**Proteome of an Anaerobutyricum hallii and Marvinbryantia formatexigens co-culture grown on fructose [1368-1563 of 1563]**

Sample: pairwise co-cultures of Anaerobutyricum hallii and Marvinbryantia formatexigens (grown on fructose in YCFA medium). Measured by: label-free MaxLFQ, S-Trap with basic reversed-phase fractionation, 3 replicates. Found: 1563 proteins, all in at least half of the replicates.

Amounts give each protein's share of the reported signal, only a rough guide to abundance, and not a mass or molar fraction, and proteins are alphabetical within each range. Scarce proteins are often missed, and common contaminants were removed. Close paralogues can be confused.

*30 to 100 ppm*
• alcohol dehydrogenase, iron-dependent (EET58283.1) from Marvinbryantia formatexigens
• 2-amino-4-hydroxy-6-hydroxymethyldihydropteridine diphosphokinase (EET58557.1) from Marvinbryantia formatexigens
• BMC domain protein (EET60702.1) from Marvinbryantia formatexigens
• RelA/SpoT domain protein (EET61061.1) from Marvinbryantia formatexigens
• ABC transporter, ATP-binding protein (EET61197.1) from Marvinbryantia formatexigens
• putative endonuclease III (EET62561.1) from Marvinbryantia formatexigens
• bacterial transferase hexapeptide repeat protein (EET62700.1) from Marvinbryantia formatexigens
• DNA topoisomerase III (WP_096238890.1) from Anaerobutyricum hallii
• GTP cyclohydrolase I FolE (WP_096239016.1) from Anaerobutyricum hallii
• N-acetylmuramoyl-L-alanine amidase (WP_096241106.1) from Anaerobutyricum hallii
• endonuclease MutS2 (WP_096241262.1) from Anaerobutyricum hallii

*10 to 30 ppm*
• O-Glycosyl hydrolase family 30 (EET58136.1) from Marvinbryantia formatexigens
• 4-hydroxy-3-methylbut-2-enyl diphosphate reductase (EET58161.1) from Marvinbryantia formatexigens
• shikimate kinase (EET58237.1) from Marvinbryantia formatexigens
• aspartyl/glutamyl-tRNA(Asn/Gln) amidotransferase, A subunit (EET58297.1) from Marvinbryantia formatexigens
• ribonuclease HI (EET58516.1) from Marvinbryantia formatexigens
• ATP-grasp domain protein (EET58564.1) from Marvinbryantia formatexigens
• ABC transporter, solute-binding protein (EET58607.1) from Marvinbryantia formatexigens
• ABC transporter, ATP-binding protein (EET58648.1) from Marvinbryantia formatexigens
• hypothetical protein BRYFOR_09216 (EET58757.1) from Marvinbryantia formatexigens
• transcriptional regulator, GntR family (EET58790.1) from Marvinbryantia formatexigens
• mannitol dehydrogenase domain protein (EET58797.1) from Marvinbryantia formatexigens
• hypothetical protein BRYFOR_09285 (EET58825.1) from Marvinbryantia formatexigens
• hypothetical protein BRYFOR_09175 (EET58886.1) from Marvinbryantia formatexigens
• hypothetical protein BRYFOR_09177 (EET58888.1) from Marvinbryantia formatexigens
• chromosomal replication initiator protein DnaA (EET58901.1) from Marvinbryantia formatexigens
• Alpha-L-rhamnosidase N-terminal domain protein (EET58911.1) from Marvinbryantia formatexigens
• hypothetical protein BRYFOR_09032 (EET58926.1) from Marvinbryantia formatexigens
• DNA (cytosine-5-)-methyltransferase (EET58962.1) from Marvinbryantia formatexigens
• ABC transporter, ATP-binding protein (EET59135.1) from Marvinbryantia formatexigens
• hypothetical protein BRYFOR_08850 (EET59136.1) from Marvinbryantia formatexigens
• glycosyl hydrolase family 3 N-terminal domain protein (EET59148.1) from Marvinbryantia formatexigens
• 4Fe-4S binding domain protein (EET59169.1) from Marvinbryantia formatexigens
• recombination factor protein RarA (EET59179.1) from Marvinbryantia formatexigens
• TIGR00268 family protein (EET59195.1) from Marvinbryantia formatexigens
• hypothetical protein BRYFOR_08813 (EET59291.1) from Marvinbryantia formatexigens
• phosphoglycerate mutase family protein (EET59375.1) from Marvinbryantia formatexigens
• ABC transporter, solute-binding protein (EET59406.1) from Marvinbryantia formatexigens
• ACT domain protein (EET59509.1) from Marvinbryantia formatexigens
• hypothetical protein BRYFOR_08602 (EET59510.1) from Marvinbryantia formatexigens
• sortase B signal domain, QVPTGV class (EET59618.1) from Marvinbryantia formatexigens
• hypothetical protein BRYFOR_08488 (EET59630.1) from Marvinbryantia formatexigens
• lipid kinase, YegS/Rv2252/BmrU family (EET59697.1) from Marvinbryantia formatexigens
• tRNA (guanine-N(7)-)-methyltransferase (EET59700.1) from Marvinbryantia formatexigens
• putative saccharopine dehydrogenase (EET59760.1) from Marvinbryantia formatexigens
• acetyltransferase, GNAT family (EET59778.1) from Marvinbryantia formatexigens
• hypothetical protein BRYFOR_08171 (EET59797.1) from Marvinbryantia formatexigens
• bacterial group 2 Ig-like protein (EET59806.1) from Marvinbryantia formatexigens
• anthranilate phosphoribosyltransferase (EET59820.1) from Marvinbryantia formatexigens
• ATPase family associated with various cellular activities (AAA) (EET59829.1) from Marvinbryantia formatexigens
• hypothetical protein BRYFOR_08241 (EET59867.1) from Marvinbryantia formatexigens
• hypothetical protein BRYFOR_08008 (EET59885.1) from Marvinbryantia formatexigens
• hypothetical protein BRYFOR_08066 (EET59942.1) from Marvinbryantia formatexigens
• ABC transporter, substrate-binding protein, family 5 (EET59963.1) from Marvinbryantia formatexigens
• hypothetical protein BRYFOR_07888 (EET60037.1) from Marvinbryantia formatexigens
• hypothetical protein BRYFOR_07889 (EET60038.1) from Marvinbryantia formatexigens
• 23S rRNA m2A2503 methyltransferase (EET60046.1) from Marvinbryantia formatexigens
• thiamine diphosphokinase (EET60051.1) from Marvinbryantia formatexigens
• hypothetical protein BRYFOR_07977 (EET60126.1) from Marvinbryantia formatexigens
• AMP-binding enzyme (EET60177.1) from Marvinbryantia formatexigens
• RNAse H domain protein, YqgF family (EET60202.1) from Marvinbryantia formatexigens
• hypothetical protein BRYFOR_07785 (EET60225.1) from Marvinbryantia formatexigens
• prephenate dehydrogenase (EET60244.1) from Marvinbryantia formatexigens
• GroES-like protein (EET60270.1) from Marvinbryantia formatexigens
• glycosyl hydrolase family 38 C-terminal domain protein (EET60278.1) from Marvinbryantia formatexigens
• ABC transporter, ATP-binding protein (EET60283.1) from Marvinbryantia formatexigens
• hypothetical protein BRYFOR_07635 (EET60439.1) from Marvinbryantia formatexigens
• N-acetylmuramoyl-L-alanine amidase (EET60450.1) from Marvinbryantia formatexigens
• hypothetical protein BRYFOR_07648 (EET60452.1) from Marvinbryantia formatexigens
• transcriptional regulator, TetR family (EET60468.1) from Marvinbryantia formatexigens
• hypothetical protein BRYFOR_07679 (EET60483.1) from Marvinbryantia formatexigens
• LICD family protein (EET60485.1) from Marvinbryantia formatexigens
• hypothetical protein BRYFOR_07384 (EET60566.1) from Marvinbryantia formatexigens
• hypothetical protein BRYFOR_07396 (EET60578.1) from Marvinbryantia formatexigens
• hypothetical protein BRYFOR_07397 (EET60579.1) from Marvinbryantia formatexigens
• bacterial sugar transferase (EET60584.1) from Marvinbryantia formatexigens
• response regulator receiver domain protein (EET60618.1) from Marvinbryantia formatexigens
• hypothetical protein BRYFOR_07461 (EET60636.1) from Marvinbryantia formatexigens
• ABC transporter, ATP-binding protein (EET60655.1) from Marvinbryantia formatexigens
• glycosyltransferase, group 2 family protein (EET60662.1) from Marvinbryantia formatexigens
• hypothetical protein BRYFOR_07494 (EET60669.1) from Marvinbryantia formatexigens
• glycosyl hydrolase family 2, sugar binding domain protein (EET60685.1) from Marvinbryantia formatexigens
• acetyltransferase, GNAT family (EET60698.1) from Marvinbryantia formatexigens
• ethanolamine utilization protein EutJ family protein (EET60706.1) from Marvinbryantia formatexigens
• putative ATP:cob(I)alamin adenosyltransferase (EET60708.1) from Marvinbryantia formatexigens
• hypothetical protein BRYFOR_07186 (EET60724.1) from Marvinbryantia formatexigens
• hydrolase, NUDIX family (EET60725.1) from Marvinbryantia formatexigens
• acetyltransferase, GNAT family (EET60728.1) from Marvinbryantia formatexigens
• hypothetical protein BRYFOR_07240 (EET60777.1) from Marvinbryantia formatexigens
• ABC transporter, ATP-binding protein (EET60779.1) from Marvinbryantia formatexigens
• potassium transporter peripheral membrane component (EET60917.1) from Marvinbryantia formatexigens
• TrkA N-terminal domain protein (EET60918.1) from Marvinbryantia formatexigens
• hydrolase, NUDIX family (EET60956.1) from Marvinbryantia formatexigens
• hypothetical protein BRYFOR_07068 (EET61001.1) from Marvinbryantia formatexigens
• NOL1/NOP2/sun family protein (EET61063.1) from Marvinbryantia formatexigens
• pseudouridylate synthase (EET61064.1) from Marvinbryantia formatexigens
• glycosyl hydrolase family 3 N-terminal domain protein (EET61272.1) from Marvinbryantia formatexigens
• branched-chain amino acid ABC transporter, permease protein (EET61450.1) from Marvinbryantia formatexigens
• HDIG domain protein (EET61461.1) from Marvinbryantia formatexigens
• response regulator receiver domain protein (EET61531.1) from Marvinbryantia formatexigens
• putative RNA methyltransferase, TrmH family, group 2 (EET61532.1) from Marvinbryantia formatexigens
• pseudouridine synthase, RluA family (EET61564.1) from Marvinbryantia formatexigens
• serine-type D-Ala-D-Ala carboxypeptidase (EET61573.1) from Marvinbryantia formatexigens
• flavoprotein family protein (EET61585.1) from Marvinbryantia formatexigens
• tRNA-i(6)A37 thiotransferase enzyme MiaB (EET61590.1) from Marvinbryantia formatexigens
• 5-formyltetrahydrofolate cyclo-ligase (EET61592.1) from Marvinbryantia formatexigens
• glutamate 5-kinase (EET61594.1) from Marvinbryantia formatexigens
• hypothetical protein BRYFOR_06361 (EET61678.1) from Marvinbryantia formatexigens
• conserved hypothetical protein, YfiH family (EET61690.1) from Marvinbryantia formatexigens
• tRNA (guanine-N(1)-)-methyltransferase (EET61697.1) from Marvinbryantia formatexigens
• RecF/RecN/SMC N-terminal domain protein (EET61705.1) from Marvinbryantia formatexigens
• hypothetical protein BRYFOR_06459 (EET61775.1) from Marvinbryantia formatexigens
• hypothetical protein BRYFOR_06011 (EET61819.1) from Marvinbryantia formatexigens
• hypothetical protein BRYFOR_06012 (EET61820.1) from Marvinbryantia formatexigens
• DNA-binding helix-turn-helix protein (EET61853.1) from Marvinbryantia formatexigens
• HAD hydrolase, family IA, variant 3 (EET61854.1) from Marvinbryantia formatexigens
• LysR substrate binding domain protein (EET61856.1) from Marvinbryantia formatexigens
• hypothetical protein BRYFOR_06056 (EET61864.1) from Marvinbryantia formatexigens
• hypothetical protein BRYFOR_06125 (EET61933.1) from Marvinbryantia formatexigens
• hypothetical protein BRYFOR_06138 (EET61944.1) from Marvinbryantia formatexigens
• FCD domain protein (EET62013.1) from Marvinbryantia formatexigens
• hypothetical protein BRYFOR_05702 (EET62039.1) from Marvinbryantia formatexigens
• hypothetical protein BRYFOR_05724 (EET62061.1) from Marvinbryantia formatexigens
• hypothetical protein BRYFOR_05727 (EET62064.1) from Marvinbryantia formatexigens
• family 4 glycosyl hydrolase (EET62114.1) from Marvinbryantia formatexigens
• UDP-N-acetylglucosamine 1-carboxyvinyltransferase (EET62164.1) from Marvinbryantia formatexigens
• glycosyltransferase, group 2 family protein (EET62180.1) from Marvinbryantia formatexigens
• hypothetical protein BRYFOR_05926 (EET62262.1) from Marvinbryantia formatexigens
• putative Glutamyl-tRNA reductase (EET62346.1) from Marvinbryantia formatexigens
• DNA-binding helix-turn-helix protein (EET62387.1) from Marvinbryantia formatexigens
• hypothetical protein BRYFOR_05486 (EET62451.1) from Marvinbryantia formatexigens
• hypothetical protein BRYFOR_05491 (EET62456.1) from Marvinbryantia formatexigens
• hydrolase, NUDIX family (EET62565.1) from Marvinbryantia formatexigens
• 1,3-beta-galactosyl-N-acetylhexosamine phosphorylase (EET62592.1) from Marvinbryantia formatexigens
• ABC transporter, solute-binding protein (EET62595.1) from Marvinbryantia formatexigens
• GTP-binding protein HflX (EET62613.1) from Marvinbryantia formatexigens
• dihydrodipicolinate synthetase family (EET62651.1) from Marvinbryantia formatexigens
• L-arabinose transport system permease protein AraP (EET62663.1) from Marvinbryantia formatexigens
• ABC transporter, solute-binding protein (EET62682.1) from Marvinbryantia formatexigens
• glycerol kinase (EET62697.1) from Marvinbryantia formatexigens
• putative sgc region protein SgcQ (EET62741.1) from Marvinbryantia formatexigens
• amino acid carrier protein (EET62799.1) from Marvinbryantia formatexigens
• putative glycogen debranching enzyme GlgX (EET62803.1) from Marvinbryantia formatexigens
• ROK family protein (EET62843.1) from Marvinbryantia formatexigens
• histidine kinase A domain protein (EET62905.1) from Marvinbryantia formatexigens
• glycosyl hydrolase family 20, catalytic domain protein (EET62955.1) from Marvinbryantia formatexigens
• hypothetical protein (WP_015528427.1) from Anaerobutyricum hallii
• aspartate 1-decarboxylase (WP_021907388.1) from Anaerobutyricum hallii
• NAD(P)H-dependent oxidoreductase subunit E (WP_021908254.1) from Anaerobutyricum hallii
• alanine racemase (WP_096238852.1) from Anaerobutyricum hallii
• ABC transporter ATP-binding protein (WP_096238900.1) from Anaerobutyricum hallii
• HAD family phosphatase (WP_096238919.1) from Anaerobutyricum hallii
• cupin domain-containing protein (WP_096238929.1) from Anaerobutyricum hallii
• nucleoid-associated protein (WP_096238956.1) from Anaerobutyricum hallii
• LTA synthase family protein (WP_096239009.1) from Anaerobutyricum hallii
• 2-hydroxyacyl-CoA dehydratase (WP_096239053.1) from Anaerobutyricum hallii
• ATP-dependent zinc metalloprotease FtsH (WP_096239058.1) from Anaerobutyricum hallii
• RNase adapter RapZ (WP_096239061.1) from Anaerobutyricum hallii
• hypothetical protein (WP_096239071.1) from Anaerobutyricum hallii
• flavin reductase family protein (WP_096239073.1) from Anaerobutyricum hallii
• hypothetical protein (WP_096239105.1) from Anaerobutyricum hallii
• 23S rRNA (uracil(1939)-C(5))-methyltransferase RlmD (WP_096239123.1) from Anaerobutyricum hallii
• transcription elongation factor GreA (WP_096239303.1) from Anaerobutyricum hallii
• heavy metal translocating P-type ATPase (WP_096239395.1) from Anaerobutyricum hallii
• glycosyl transferase family 2 (WP_096239554.1) from Anaerobutyricum hallii
• NUDIX hydrolase (WP_096239845.1) from Anaerobutyricum hallii
• fructose-6-phosphate aldolase (WP_096239987.1) from Anaerobutyricum hallii
• glucosamine-6-phosphate deaminase (WP_096240396.1) from Anaerobutyricum hallii
• amino acid ABC transporter permease (WP_096240447.1) from Anaerobutyricum hallii
• 16S rRNA (cytosine(1402)-N(4))-methyltransferase RsmH (WP_096240475.1) from Anaerobutyricum hallii
• orotate phosphoribosyltransferase (WP_096240719.1) from Anaerobutyricum hallii
• aminopeptidase (WP_096240736.1) from Anaerobutyricum hallii
• tRNA (adenosine(37)-N6)-threonylcarbamoyltransferase complex transferase subunit TsaD (WP_096240869.1) from Anaerobutyricum hallii
• C69 family dipeptidase (WP_096240962.1) from Anaerobutyricum hallii
• excinuclease ABC subunit UvrA (WP_096241004.1) from Anaerobutyricum hallii
• tRNA 2-thiouridine(34) synthase MnmA (WP_096241097.1) from Anaerobutyricum hallii
• ATP synthase F1 subunit gamma (WP_096241139.1) from Anaerobutyricum hallii
• 16S rRNA (cytosine(967)-C(5))-methyltransferase RsmB (WP_096241540.1) from Anaerobutyricum hallii
• N-acetylmannosamine-6-phosphate 2-epimerase (WP_096241605.1) from Anaerobutyricum hallii
• tRNA (N6-isopentenyl adenosine(37)-C2)-methylthiotransferase MiaB (WP_096241644.1) from Anaerobutyricum hallii
• NAD-dependent DNA ligase LigA (WP_096241661.1) from Anaerobutyricum hallii
• tRNA uridine-5-carboxymethylaminomethyl(34) synthesis GTPase MnmE (WP_096241729.1) from Anaerobutyricum hallii
• D-alanyl-D-alanine carboxypeptidase (WP_157908524.1) from Anaerobutyricum hallii
• hypothetical protein (WP_157908542.1) from Anaerobutyricum hallii
• biotin/lipoyl-binding protein (WP_157908544.1) from Anaerobutyricum hallii
• hypothetical protein (WP_157908571.1) from Anaerobutyricum hallii

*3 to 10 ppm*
• nucleotide sugar dehydrogenase (EET58108.1) from Marvinbryantia formatexigens
• DNA-damage-inducible protein D (EET58167.1) from Marvinbryantia formatexigens
• hypothetical protein BRYFOR_09005 (EET59096.1) from Marvinbryantia formatexigens
• cell wall-binding repeat protein (EET59396.1) from Marvinbryantia formatexigens
• ABC transporter, ATP-binding protein (EET59964.1) from Marvinbryantia formatexigens
• hypothetical protein BRYFOR_07498 (EET60302.1) from Marvinbryantia formatexigens
• pseudouridylate synthase (EET60978.1) from Marvinbryantia formatexigens
• VWA domain-containing protein (WP_096241276.1) from Anaerobutyricum hallii
• hypothetical protein (WP_096241305.1) from Anaerobutyricum hallii

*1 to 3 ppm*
• signal peptidase I (EET61694.1)